Ranbp9 (RAN binding protein 9) in Rattus norvegicus [A0A8I5Y176]

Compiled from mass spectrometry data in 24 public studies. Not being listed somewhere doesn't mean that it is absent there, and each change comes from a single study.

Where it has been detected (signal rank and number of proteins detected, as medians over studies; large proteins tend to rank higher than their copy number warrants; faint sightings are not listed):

cerebellum molecular layer  no. 1800 of 5100 (1 study)
cerebellar white matter  no. 2000 of 4900 (1 study)
INS-1 cells  no. 2100 of 5000 (1 study)
primitive heart tube  no. 2600 of 7100 (1 study)
nucleus accumbens  no. 2400 of 5900 (2 studies, 2200 to 2600)
testis  no. 2500 of 5600 (1 study)
heart primordium  no. 3000 of 7200 (1 study)
INS-1E cells  no. 3700 of 10000 (1 study)
astrocytes  no. 2300 of 3700 (1 study)
frontal cortex  no. 3500 of 6700 (1 study)
medial prefrontal cortex  no. 2900 of 4500 (1 study)
cardiomyocytes  no. 3300 of 5500 (1 study)
hippocampus  no. 3700 of 6800 (4 studies, 3100 to 4000)
neurointermediate lobe of pituitary  no. 4300 of 7400 (2 studies, 3800 to 4800)
spinal cord  no. 4200 of 6900 (2 studies, 3900 to 4500)
bone marrow mesenchymal stromal cells  no. 4400 of 7300 (1 study)
NR8383 cells  no. 4000 of 6000 (1 study)
cultured neuronal cells  no. 4200 of 6300 (1 study)

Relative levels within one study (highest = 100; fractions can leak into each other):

fractions of INS-1E cells: cytoplasm 100, whole 50, membranes 25, nucleus 23

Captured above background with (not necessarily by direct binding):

anti-AKAP2 immunoprecipitations from primary rat cardiac fibroblasts | AKAP2 immunoprecipitation vs control IgG | quantified only in AKAP2 IP (n=3)

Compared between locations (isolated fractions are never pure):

Rattus norvegicus INS-1E cells | cytoplasm vs total lysate | 1.6-fold higher (n=3)
Rattus norvegicus INS-1E cells | membrane fraction vs total lysate | 2.3-fold lower (n=3)
Rattus norvegicus INS-1E cells | nucleus vs total lysate | 2.2-fold lower (n=3)
Rattus norvegicus | testis vs kidney | 3.7-fold higher (n=4)

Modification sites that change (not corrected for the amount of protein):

S440 phosphorylation (F1LVV3): kidney of Wistar rats | cyclosporine A (3 days) vs saline vehicle | 1.4-fold higher (n=4)
S440 phosphorylation (F1LVV3): differentiated rat L6 myotubes | aripiprazole vs untreated | 3.1-fold lower (n=4)